Uncharacterized protein (CHLRE_06g300550v5) in Chlamydomonas reinhardtii

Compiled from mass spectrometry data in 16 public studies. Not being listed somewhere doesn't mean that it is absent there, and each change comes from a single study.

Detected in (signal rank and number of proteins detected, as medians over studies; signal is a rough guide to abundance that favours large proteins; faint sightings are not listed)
- cultured cells; #840 of 2800 (14 studies, middle half 700 to 950)

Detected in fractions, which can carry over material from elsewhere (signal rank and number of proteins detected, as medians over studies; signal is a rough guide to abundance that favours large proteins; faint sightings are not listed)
- cultured cells, thylakoid membranes; #290 of 1300 (1 study)
- cultured cells, thylakoids; #660 of 2200 (1 study)

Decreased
- Chlamydomonas reinhardtii cells grown photoautotrophically in TP medium (strains CC-124, CC-125 and CC-4375 IFT46::YFP); high light for 24 h vs normal light: 1.8× (n=12)

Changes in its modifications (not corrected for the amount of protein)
- T100 phosphorylation (CHLRE_06g300550v5): Chlamydomonas reinhardtii cells grown photoautotrophically in TP medium (strains CC-124, CC-125 and CC-4375 IFT46::YFP); high light for 24 h vs normal light: 8.3× higher (n=12)